== Cavia porcellus Uncharacterized protein (Hspa5) ==

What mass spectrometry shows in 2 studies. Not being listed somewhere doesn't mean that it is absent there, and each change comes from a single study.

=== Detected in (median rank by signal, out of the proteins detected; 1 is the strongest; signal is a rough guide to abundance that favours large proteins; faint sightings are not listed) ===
* sclera	no. 24 of 6100 (1 study)
* choroid	no. 28 of 6700 (1 study)
* retina	no. 63 of 6600 (1 study)
* cochlea	no. 61 of 1300 (1 study)